**Rattus norvegicus Lpin2 phosphatidate phosphatase**

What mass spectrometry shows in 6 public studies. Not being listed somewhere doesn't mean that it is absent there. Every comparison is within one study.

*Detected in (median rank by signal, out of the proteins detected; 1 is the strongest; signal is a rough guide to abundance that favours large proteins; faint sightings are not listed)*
frontal cortex: #3100 of 6700 (1 study)
neurointermediate lobe of pituitary: #3500 of 7400 (2 studies, 3000 to 4000)
hippocampus: #4500 of 8500 (2 studies, 4300 to 4600)

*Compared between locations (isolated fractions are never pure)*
Rattus norvegicus INS-1E cells; cytoplasm vs total lysate: 3× higher (n=3)